== Cavia porcellus SLC25A11 – Uncharacterized protein ==

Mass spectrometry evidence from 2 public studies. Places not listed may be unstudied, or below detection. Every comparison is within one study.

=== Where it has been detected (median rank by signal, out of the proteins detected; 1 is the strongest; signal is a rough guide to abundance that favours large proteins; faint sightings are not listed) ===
  retina: rank 400 of 6600 (1 study)
  cochlea: rank 310 of 1300 (1 study)
  choroid: rank 850 of 6700 (1 study)
  sclera: rank 1000 of 6100 (1 study)